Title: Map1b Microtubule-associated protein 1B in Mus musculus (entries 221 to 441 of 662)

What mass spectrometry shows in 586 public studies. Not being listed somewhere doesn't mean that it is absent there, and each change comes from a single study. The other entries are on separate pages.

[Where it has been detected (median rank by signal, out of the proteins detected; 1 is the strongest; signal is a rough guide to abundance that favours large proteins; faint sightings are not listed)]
* spleen; no. 4200 of 6600 (5 studies, 3100 to 5600)
* hepatoma cells; no. 4900 of 8600 (1 study)
* blood progenitor cells; no. 5600 of 8300 (1 study)

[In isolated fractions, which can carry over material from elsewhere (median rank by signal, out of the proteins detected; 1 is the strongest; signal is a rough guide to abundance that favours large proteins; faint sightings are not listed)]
* brain, RNA-bound proteins (XRNAX); no. 2 of 670 (1 study)
* spinal cord, insoluble fraction; no. 19 of 3800 (1 study)
* cerebral cortex, synaptosomes; no. 27 of 4800 (3 studies, 9 to 570)
* embryonic fibroblasts, chromatin gradient fraction 4; no. 24 of 1900 (1 study)
* frontal cortex, synaptosomes; no. 34 of 3000 (1 study)
* retina outer nuclear layer, outer nuclear layer; no. 37 of 3200 (1 study)
* brain, synaptic vesicles; no. 39 of 3100 (1 study)
* hippocampus, autophagic vesicles; no. 32 of 1800 (1 study)
* cortical cultures, culture medium (Mus musculus with Human alphaherpesvirus 1); no. 39 of 2600 (1 study)
* brain, membranes; no. 49 of 3900 (3 studies, 29 to 240)
* primary myoblasts, cytoplasm; no. 55 of 3800 (1 study)
* retina photoreceptor segments, photoreceptor segments; no. 51 of 3000 (1 study)
* cerebral cortex, synaptoneurosomes; no. 72 of 5500 (2 studies, 36 to 110)
* cortical cultures, culture medium; no. 49 of 2500 (1 study)
* cortical neurons, axons; no. 38 of 1100 (1 study)
* brain, synaptosomes; no. 50 of 1800 (1 study)
* hippocampus, FACS-sorted mossy fiber synaptosomes; no. 67 of 2400 (1 study)
* embryonic fibroblasts, chromatin gradient fraction 5; no. 34 of 570 (1 study)
* cortical neuron neurites, neurites; no. 100 of 4500 (1 study)
* brain, synaptoneurosomes; no. 100 of 4300 (1 study)
* embryonic fibroblasts, membranes; no. 110 of 3700 (1 study)
* cerebral cortex, synaptic fraction; no. 72 of 1700 (1 study)
* neocortex, 80S ribosomes; no. 90 of 2200 (1 study)
* cerebellar neurons, axons; no. 67 of 1100 (1 study)
* neocortex, polysomes; no. 110 of 2000 (1 study)
* hippocampus, synaptic membranes; no. 140 of 2900 (1 study)
* hippocampus, cytosol; no. 240 of 7800 (1 study)
* brain, ribosomes; no. 55 of 340 (1 study)
* primary neurons, culture medium; no. 66 of 470 (1 study)
* cerebral cortex, cytosol; no. 290 of 8200 (1 study)
* brain and spinal cord, myelin; no. 220 of 4400 (1 study)
* cortical neurons, membranes; no. 150 of 1900 (1 study)
* retina, membranes; no. 180 of 2600 (2 studies, 140 to 210)
* striatum, synaptosomes; no. 230 of 4300 (2 studies, 160 to 300)
* brain, myelin; no. 130 of 1300 (2 studies, 15 to 240)
* prefrontal cortex, synaptic membranes; no. 210 of 3100 (1 study)
* hippocampus, soluble fraction; no. 140 of 1500 (1 study)
* cortical neuron soma, soma; no. 300 of 5800 (1 study)
* embryonic fibroblasts, cytoplasm; no. 180 of 2000 (1 study)
* inferior colliculus, synaptosome-enriched P2 fraction; no. 280 of 4700 (1 study)
* hippocampus, plaque penumbra 2; no. 87 of 440 (1 study)
* tail tendon, high salt/SDS extract; no. 150 of 1100 (1 study)
* hippocampus, synaptosomes; no. 280 of 3900 (6 studies, 20 to 520)
* brain, amyloid plaques; no. 110 of 610 (1 study)
* cerebellum, synaptic membranes; no. 260 of 3000 (1 study)
* brain, mitochondria; no. 250 of 2700 (2 studies, 210 to 300)
* synaptosomes; no. 240 of 2300 (2 studies, 220 to 260)
* 9091 pancreatic cancer cells, culture medium; no. 270 of 2700 (1 study)
* striatum synaptosomes, synaptosomes; no. 270 of 2500 (1 study)
* prostate dorsolateral lobe, extracellular matrix; no. 190 of 1200 (1 study)
* cerebral cortex, synaptic membranes; no. 200 of 1100 (1 study)
* striatum, extracellular vesicles; no. 180 of 790 (1 study)
* C2C12 myotubes, culture medium; no. 230 of 1200 (1 study)
* embryonic tissues, ribosomes; no. 160 of 570 (1 study)
* brain, pericentric heterochromatin; no. 370 of 2800 (1 study)
* mesothelial cells, cytosol; no. 460 of 4200 (1 study)
* C2C12 cells, cytoplasm; no. 610 of 6900 (1 study)
* sciatic nerve, myelin; no. 260 of 1000 (1 study)
* striatum, synaptic membranes; no. 440 of 2700 (2 studies, 280 to 600)
* brain, extracellular vesicles; no. 400 of 2100 (3 studies, 160 to 1000)
* small intestinal epithelial cells, cytosol; no. 620 of 4900 (1 study)
* brain, nucleus; no. 500 of 3100 (1 study)
* embryonic fibroblasts, chromatin gradient fraction 2; no. 410 of 1900 (1 study)
* astrocytes, culture medium; no. 550 of 3400 (1 study)
* hippocampus, P2 membrane fraction; no. 510 of 2900 (1 study)
* Neuro-2a cells, soluble fraction; no. 340 of 1300 (1 study)
* pancreas, soluble fraction; no. 640 of 4000 (1 study)
* pancreatic cancer cells, culture medium; no. 540 of 2800 (1 study)
* embryonic stem cells, nuclear extract; no. 560 of 2700 (1 study)
* fibroblasts, culture medium; no. 510 of 1900 (2 studies, 390 to 630)
* embryonic stem cells, cytosol; no. 680 of 3300 (1 study)
* E0771 LM2 cells, plasma membrane; no. 710 of 3300 (1 study)
* embryonic stem cells, nucleus; no. 750 of 3600 (2 studies, 720 to 780)
* tail tendon, soluble fraction; no. 680 of 2600 (1 study)
* iKras PDAC cells, RNA-bound proteins (OOPS interface); no. 710 of 2600 (1 study)
* early differentiated embryonic stem cells, chromatin; no. 900 of 4200 (1 study)
* dermal microvascular endothelial cells, extracellular vesicles; no. 830 of 3300 (1 study)
* hepatic stellate cells, cytosol; no. 810 of 3100 (1 study)
* stem cells, chromatin; no. 1000 of 4600 (1 study)
* epiblast stem cells, chromatin; no. 1000 of 4000 (1 study)
* GT1-7 cells, mitochondria; no. 960 of 3400 (1 study)
* embryonic stem cells, chromatin; no. 1600 of 7900 (1 study)
* heart left ventricle, soluble fraction; no. 1400 of 5500 (1 study)
* bone marrow, cytoplasm; no. 1800 of 8000 (1 study)
* mesothelial cells, membranes; no. 1600 of 6000 (1 study)
* C2C12 cells, nucleus; no. 1700 of 5800 (1 study)

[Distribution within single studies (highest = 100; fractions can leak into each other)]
* right atrium 100, left atrium 62, left ventricle 52, right ventricle 41
* podocytes 100, glomerular endothelial cells 10
* telencephalon 100, cerebellum 89, spleen 52, skeletal muscle 48, down to heart 34
* brain 100, kidney 10, liver 9
* intestinal smooth muscle 100, intestinal crypt (Paneth cell-enriched) 20, intestinal villus 6
* cultured microglia 100, microglia 43, BV-2 cells 18
* brain 100, liver 12, kidney 11
* brain 100, subcutaneous white adipose tissue 10, skeletal muscle 8, large intestine 7, down to kidney 2
* sciatic nerve 100, dorsal spinal cord 51, dorsal root ganglion 50, paw skin 2
* fractions of neural stem cells: cytosol 100, whole 56, nucleus 45
* cone photoreceptors 100, rod photoreceptors 42, retina 39
* fractions of 4T1 cells: 2800 g pellet 100, large extracellular vesicles 94, blebbisomes 64, small extracellular vesicles 31, down to motile vesicles 8

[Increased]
* germline Ucp1 knockout vs wild type — brown adipose tissue of adult mice — 1.5-fold (n=8)
* diet-induced obesity (high-fat diet) vs normal chow control — brown adipose tissue of adult male C57BL/6J mice — 1.7-fold (n=6)
* Psme3 siRNA vs control luciferase siRNA — mouse C2C12 myoblast cells — 1.6-fold (n=2)
* A30P alpha-synuclein transgenic vs wild type, at 18 months of age — cerebrospinal fluid of mice — quantified only in A30P 18 mo (n=6)
* 18 months vs 3 months of age, A30P transgenic — cerebrospinal fluid of mice — quantified only in A30P 18 mo (n=6)
* DSS colitis day 80 vs healthy — decellularized extracellular matrix of colon from mice — 1.7-fold (n=5)
* treated vs untreated — distal colon of mice — 1.6-fold (n=8)
* 48 h of epiblast-like cell induction vs untreated — mouse embryonic stem cells (E14TG2a) differentiated towards epiblast-like cells — 2.4-fold (n=4)
* 72 h of epiblast-like cell induction vs untreated — mouse embryonic stem cells (E14TG2a) differentiated towards epiblast-like cells — 2.3-fold (n=4)
* serum/LIF steady state vs 2iL ground state — mouse E14Tg2a embryonic stem cells — 1.7-fold (n=3)
* epiblast-like cells (48 h differentiation) vs naive embryonic stem cells, both wild type — epiblast-like cells differentiated for 48 h from mouse J1 embryonic stem cells vs naive mouse J1 embryonic stem cells cultured in 2i/LIF — 2.5-fold (n=3)
* COX10 knockout vs wild type — gastrocnemius muscle of adult male mice — 3-fold (n=3)
* 120 h vs 0 h — mouse embryonic stem cell-derived gastruloids — 1.9-fold (n=3)
* Bud23 knockout (Mck-Cre) vs Cre-negative littermate control — hearts of 26-day-old Bud23 fl/fl mice — quantified only in Bud23 knockout (n=3)
* heterozygous Chchd10 mutant knock-in vs wild type — heart tissue of mice — 1.6-fold (n=4)
* Barth syndrome model vs wild type, both given solvent — heart tissue of mice — 9.2-fold (n=3)
* AAV wild-type Rbm20 vs PBS, in wild-type mice — hearts of mice — 1.7-fold (n=4)
* LPS (24 h) vs untreated, in wild type cells — immortalized adult-derived mouse microglial (IMG) cells — 1.7-fold (n=3)
* high-fat diet-induced obesity vs chow-fed control — inguinal white adipose tissue of adult male C57BL/6J mice — 1.9-fold (n=5)
* lorlatinib vs DMSO — mouse lung tumor-derived cells expressing Eml4-Alk variant 1 — 5.2-fold (n=4)
* lorlatinib vs DMSO — mouse lung tumor-derived cells expressing Eml4-Alk variant 3 — 5-fold (n=4)
* postnatal day 5 vs day 2 — oocytes isolated from mouse ovaries — 8.6-fold (n=6)
* postnatal day 10 vs day 5 — oocytes isolated from mouse ovaries — 2-fold (n=6)
* Pkp2 conditional knockout vs control — right ventricle of mice — 1.3-fold (n=5)
* 4 weeks vs 1 week of age — spleen of C57BL/6J mice — 1.7-fold (n=10)

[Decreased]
* 8-cell embryo vs 4-cell embryo — mouse oocytes and preimplantation embryos — 1.6-fold (n=3)
* trametinib plus nintedanib (3 days) vs untreated — secreted proteins in concentrated culture supernatant of mouse 9091 pancreatic cancer cells — 3.4-fold (n=3)
* trametinib plus nintedanib (7 days) vs untreated — secreted proteins in concentrated culture supernatant of mouse 9091 pancreatic cancer cells — 3.5-fold (n=3)
* angiotensin II infusion vs saline — aorta segments of adult male Apoe-/- mice — 1.6-fold (n=48)
* angiotensin II infusion vs saline — aorta segments of adult male Ldlr-/- mice — 1.7-fold (n=48)
* high-fat diet vs regular chow diet, 6 months — aorta of Ldlr-deficient mice — 2-fold (n=4)
* 4 weeks vs 1 week of age — brain of C57BL/6J mice — 2.7-fold (n=9)
* EGF + bFGF vs bFGF alone (10-day culture) — astrocytes cultured from postnatal cerebral cortex of C57BL/6J mice — 1.5-fold (n=4)
* oxaliplatin (50 uM, 48 h) vs vehicle — cultured dorsal root ganglion explants of adult wild-type mice — 1.7-fold (n=4)
* CYLD-deficient vs wild-type, day 4 of reprogramming — mouse embryonic fibroblasts and early iPSC colonies during reprogramming with Yamanaka factors — 1.5-fold (n=3)
* 2iL to serum/LIF for 1 day vs 2iL — mouse E14Tg2a embryonic stem cells — 2.1-fold (n=3)
* CHIR99021 only (PD0325901 withdrawn) for 1 day vs 2iL — mouse E14Tg2a embryonic stem cells — 1.6-fold (n=3)
* CHIR99021 only (PD0325901 withdrawn) for 3 days vs 2iL — mouse E14Tg2a embryonic stem cells — 1.6-fold (n=3)
* 2i + LIF medium vs serum + LIF medium — 46C mouse embryonic stem cells — 1.7-fold (n=2)
* Lrrc58 siRNA B vs scramble siRNA — primary hepatocytes isolated from mouse liver, cultured — 2.5-fold (n=5)
* wild-type Citrobacter rodentium infection vs uninfected — intestinal epithelial cells isolated from the colon of mice — 1.5-fold (n=2)
* Foxn1 overexpression vs GFP control, both in hypoxia — cultured mouse keratinocytes co-cultured with dermal fibroblasts — 1.5-fold
* 4 weeks vs 1 week of age — kidney of C57BL/6J mice — 2.2-fold (n=10)
* fast food-mimicking diet vs low-fat diet, both at 22 °C for 24 weeks — liver of adult male mice — 2.3-fold (n=6)
* osmotic stress (sucrose 450 mosm/L, 24 h) vs control medium, both mock transfected — mouse embryonic fibroblast (MEF) cells — 2.2-fold (n=5)
* osmotic stress (sucrose 450 mosm/L, 24 h) vs control medium, both Bpgm knockdown — mouse embryonic fibroblast (MEF) cells — 2.1-fold (n=5)
* tirapazamine-resistant subline (kept in 5 µM tirapazamine) vs parental line — mouse MH22a hepatoma cells — 1.5-fold (n=3)
* 4F mini-oocytes (day 21) vs in vivo fully grown oocytes — oocyte-like cells (mini-oocytes) induced in culture from mouse embryonic stem cells vs fully grown oocytes collected from ovaries of mice — 3.5-fold (n=3)
* postnatal day 15 vs day 10 — oocytes isolated from mouse ovaries — 1.9-fold (n=6)
* rd10 retinal degeneration vs wild type — retinas of young adult C57BL/6J mice raised in the dark until P28 then in cyclic light — 1.7-fold (n=6)
* spared nerve injury vs sham surgery, 14 days after — sciatic nerve of 4-week-old male mice — 1.7-fold (n=6)
* zygotene vs leptotene spermatocytes — sorted male germ cells from mouse testis — 3.5-fold (n=3)
* early pachytene vs zygotene spermatocytes — sorted male germ cells from mouse testis — 1.5-fold (n=3)

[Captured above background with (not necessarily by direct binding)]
* anti-RBM5 rabbit antibody pull-down vs no-antibody control, wild type — brain tissue of wild-type and R6/2 Huntington's disease model mice, co-immunoprecipitation — 8.9-fold (n=4)
* anti-RBM5 mouse antibody pull-down vs no-antibody control, R6/2 model — brain tissue of wild-type and R6/2 Huntington's disease model mice, co-immunoprecipitation — 3-fold (n=4)
* TH-Cre;Rosa26-TurboID biotinylated-protein pull-down vs wild-type without TurboID — streptavidin pull-downs from brainstem of adult mice — 2.4-fold (n=3)
* wild-type bait pull-down vs control pull-down — affinity pull-downs from cultured mouse cells — 2-fold (n=3)
* IFT140 pull-down vs GFP control pull-down, in wild-type embryos — immunoprecipitates from E11.5 mouse embryos — 2.6-fold (n=6)
* IFT140 pull-down vs GFP control pull-down, in Wdr35 knockout embryos — immunoprecipitates from E11.5 mouse embryos — 2.7-fold (n=6)
* ATG7(2) pull-down vs empty vector pull-down — anti-FLAG pull-downs from Atg7 knockout mouse embryonic fibroblasts — 2.2-fold (n=3)
* FLAG-Eif4a2 PTC pull-down vs empty FLAG vector — anti-FLAG pull-downs from Eif4a2-knockout mouse embryonic stem cells — quantified only in Eif4a2 PTC (n=3)
* APEX2 labeling vs APEX2-negative control — streptavidin pull-downs from medial forebrain bundle of adult mice with APEX2 expressed in dopaminergic neurons — 13-fold (n=4)
* Advillin-Cre TurboID vs Cre-negative control, both given biotin water — streptavidin pull-downs from plantar paw skin of adult mice fed biotin water — 18-fold (n=9)
* B2 SINE 5' fragment RNA pull-down vs biotin-only pull-down — sciatic nerve axoplasm of mice, pulled down with biotinylated RNA — 3.6-fold (n=3)
* B2 SINE 3' fragment RNA pull-down vs biotin-only pull-down — sciatic nerve axoplasm of mice, pulled down with biotinylated RNA — 3-fold (n=3)
* PSD-targeted TurboID vs no TurboID — streptavidin pull-downs from somatosensory cortex of Sim1-Cre mice (layer 5 PT neurons) — 2.4-fold (n=2)
* APEX2 labeling vs APEX2-negative control — streptavidin pull-downs from striatum of adult mice with APEX2 expressed in dopaminergic neurons — 13-fold (n=4)
* APEX2 labeling vs APEX2-negative control — streptavidin pull-downs from ventral midbrain of adult mice with APEX2 expressed in dopaminergic neurons — 12-fold (n=4)

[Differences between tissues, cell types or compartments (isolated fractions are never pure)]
* MoVes vs small EVs — extracellular vesicles from mouse 4T1 breast cancer cells — 2.5-fold lower (n=3)
* MoVes vs large EVs — extracellular vesicles from mouse 4T1 breast cancer cells — 10-fold lower (n=3)
* isolated brain endothelial cells vs full brain tissue — Mus musculus — 11-fold lower (n=4)
* cerebellum vs hippocampus, males — Mus musculus synaptic membranes — 1.6-fold lower (n=4)
* GFP-positive interneurons vs GFP-negative cells, both from sham mice — Mus musculus — 6.4-fold higher (n=6)
* GFP-positive interneurons vs GFP-negative cells, both sham — Mus musculus — 9.9-fold higher (n=6)
* BFP-positive vs reporter-negative cells — FACS-sorted cells from mouse embryonic stem cell-derived gastruloids — 2.4-fold lower (n=3)
* GFP-positive vs reporter-negative cells — FACS-sorted cells from mouse embryonic stem cell-derived gastruloids — 1.7-fold lower (n=3)
* RFP-positive vs reporter-negative cells — FACS-sorted cells from mouse embryonic stem cell-derived gastruloids — 2.7-fold lower (n=3)
* crypt region (Paneth cell-enriched) vs smooth muscle — laser-capture microdissected regions of mouse small intestine — 4.8-fold lower (n=3)
* kidney vs brain — Mus musculus — 10-fold lower (n=2)
* kidney vs brain — Mus musculus — 9.1-fold lower (n=2)
* liver vs brain — Mus musculus — 11-fold lower (n=2)
* liver vs brain — Mus musculus — 8.4-fold lower (n=2)
* nucleus vs cytosol — mouse neural stem cells — 2.2-fold lower (n=4)
* podocytes vs endothelial cells — Mus musculus — 9.4-fold higher (n=5)
* right atrium vs right ventricle — heart tissue of mice — 2.4-fold higher (n=3)
* tendon vs central muscle — soleus muscle of mice, dissected into parts — 2.9-fold higher (n=4)
* tendon vs muscle-tendon junction — soleus muscle of mice, dissected into parts — 1.9-fold higher (n=4)

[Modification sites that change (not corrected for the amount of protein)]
* S1013 phosphorylation (P14873): JAK2 V617F vs wild-type JAK2, both untreated — mouse Ba/F3 pro-B cells expressing JAK2 — quantified only in V617F untreated (n=4)
* S1013 phosphorylation (P14873): HBSS starvation (1 h) vs fed DMEM, in ULK1-re-expressing cells — ULK1/ULK2 double knockout mouse embryonic fibroblasts — 2.5-fold higher (n=5)
* S1013 phosphorylation (P14873): p38a deletion (4-hydroxytamoxifen) vs ethanol vehicle — mouse mammary tumour cells with a conditional p38a (Mapk14) allele, SILAC-labelled cultures, phosphopeptide-enriched — 1.7-fold higher (n=7)
* S1073 phosphorylation (P14873): 72 h of epiblast-like cell induction vs untreated — mouse embryonic stem cells (E14TG2a) differentiated towards epiblast-like cells — 2.9-fold higher (n=4)
* S1141 phosphorylation (P14873): HBSS starvation (1 h) vs fed DMEM, in ULK1-re-expressing cells — ULK1/ULK2 double knockout mouse embryonic fibroblasts — 2.1-fold higher (n=5)
* S1151 phosphorylation (P14873): HBSS starvation (1 h) vs fed DMEM, in ULK1-re-expressing cells — ULK1/ULK2 double knockout mouse embryonic fibroblasts — 2.1-fold higher (n=5)
* S1151 phosphorylation (P14873): 32 °C vs 37 °C, both in 350 mOsm/l medium — quiescent primary lung fibroblasts from mice, grown to confluence in culture — 1.4-fold lower (n=2)
* S1153 phosphorylation (P14873): BVD-523 vs no inhibitor, Erk1 R84S, day 3 — mouse NIH3T3 cell clones stably expressing human Erk1 — 2.1-fold higher (n=3)
* S1204 phosphorylation (P14873): HBSS starvation (1 h) vs fed DMEM, in ULK1-re-expressing cells — ULK1/ULK2 double knockout mouse embryonic fibroblasts — 2.4-fold higher (n=5)
* S1204 phosphorylation (P14873): 450 mOsm/l medium vs 350 mOsm/l control, both at 37 °C — quiescent primary lung fibroblasts from mice, grown to confluence in culture — 1.4-fold lower (n=2)
* S1204 phosphorylation (P14873): Fgfr2 lacking exon 18 overexpression vs GFP — mouse NMuMG mammary epithelial cells stably expressing the indicated construct — 2-fold higher (n=4)
* S1204 phosphorylation (P14873): Fgfr2 lacking exon 18 vs full-length Fgfr2 — mouse NMuMG mammary epithelial cells stably expressing the indicated construct — 1.8-fold higher (n=4)
* S1225 phosphorylation (P14873): high KCl (56 mM, 5 min) vs low KCl (5.6 mM, 5 min) — cultured hippocampal neurons from mouse embryos (DIV21) — 1.8-fold higher (n=4)
* S1225 phosphorylation (P14873): pilocarpine-induced status epilepticus vs mock treatment, both 4 h after, diazepam given to both — hippocampus of adult male C57BL/6N mice — 1.5-fold higher (n=4)
* S1247 phosphorylation (P14873): HBSS starvation (1 h) vs fed DMEM, in ULK1-re-expressing cells — ULK1/ULK2 double knockout mouse embryonic fibroblasts — 2.3-fold higher (n=5)
* S1247 phosphorylation (P14873): 1-NM-PP1 vs DMSO pretreatment, both with 4OHT induction — Erk1-knockout, Erk2-null mouse embryonic stem cells expressing analogue-sensitive Erk2 Q103A and inducible cRAF-ErT2 — 1.5-fold higher (n=3)
* S1251 phosphorylation (P14873): JAK2 V617F vs wild-type JAK2, both untreated — mouse Ba/F3 pro-B cells expressing JAK2 — 1.9-fold higher (n=4)
* S1251 phosphorylation (P14873): EPO vs untreated, wild-type JAK2 — mouse Ba/F3 pro-B cells expressing JAK2 — 1.6-fold higher (n=4)
* S1251 phosphorylation (P14873): Ybx1 shRNA knockdown vs non-targeting shRNA — mouse Ba/F3 pro-B cells expressing JAK2 V617F — 2-fold lower (n=4)
* S1251 phosphorylation (P14873): Fgfr2 lacking exon 18 overexpression vs GFP — mouse NMuMG mammary epithelial cells stably expressing the indicated construct — 2-fold higher (n=4)
* S1251 phosphorylation (P14873): Fgfr2 lacking exon 18 vs full-length Fgfr2 — mouse NMuMG mammary epithelial cells stably expressing the indicated construct — 2.1-fold higher (n=4)
* S1251+S1255+S1260 phosphorylation (P14873): TrkC D240A;D242A knock-in vs wild type — hippocampus of 4-week-old mice — 1.4-fold higher (n=4)
* S1253 phosphorylation (P14873): HBSS starvation (1 h) vs fed DMEM, in ULK1-re-expressing cells — ULK1/ULK2 double knockout mouse embryonic fibroblasts — 3.4-fold higher (n=5)
* S1255 phosphorylation (P14873): p38a deletion (4-hydroxytamoxifen) vs ethanol vehicle — mouse mammary tumour cells with a conditional p38a (Mapk14) allele, SILAC-labelled cultures, phosphopeptide-enriched — 1.6-fold higher (n=7)
* S1255 phosphorylation (P14873): Fgfr2 lacking exon 18 overexpression vs GFP — mouse NMuMG mammary epithelial cells stably expressing the indicated construct — 1.8-fold higher (n=4)
* S1260 phosphorylation (P14873): EPO vs untreated, wild-type JAK2 — mouse Ba/F3 pro-B cells expressing JAK2 — 2-fold higher (n=4)
* S1260 phosphorylation (P14873): ruxolitinib and EPO vs EPO alone, wild-type JAK2 — mouse Ba/F3 pro-B cells expressing JAK2 — 2.9-fold lower (n=4)
* S1260 phosphorylation (P14873): HBSS starvation (1 h) vs fed DMEM, in ULK1-re-expressing cells — ULK1/ULK2 double knockout mouse embryonic fibroblasts — 1.8-fold higher (n=5)
* S1260 phosphorylation (P14873): 4OHT induction of cRAF-ErT2 (2 h) vs non-induced, both with DMSO — Erk1-knockout, Erk2-null mouse embryonic stem cells expressing analogue-sensitive Erk2 Q103A and inducible cRAF-ErT2 — 1.7-fold higher (n=3)
* S1260 phosphorylation (P14873): Fgfr2 lacking exon 18 overexpression vs GFP — mouse NMuMG mammary epithelial cells stably expressing the indicated construct — 1.9-fold higher (n=4)
* S1260 phosphorylation (P14873): Fgfr2 lacking exon 18 vs full-length Fgfr2 — mouse NMuMG mammary epithelial cells stably expressing the indicated construct — 1.8-fold higher (n=4)
* S1260 phosphorylation (P14873): Fgfr2 lacking exon 18 fused to Bicc1 vs full-length Fgfr2 fused to Bicc1 — mouse NMuMG mammary epithelial cells stably expressing the indicated construct — 1.6-fold higher (n=3)
* S1271 phosphorylation (P14873): 4OHT induction of cRAF-ErT2 (2 h) vs non-induced, both with DMSO — Erk1-knockout, Erk2-null mouse embryonic stem cells expressing analogue-sensitive Erk2 Q103A and inducible cRAF-ErT2 — 1.6-fold higher (n=3)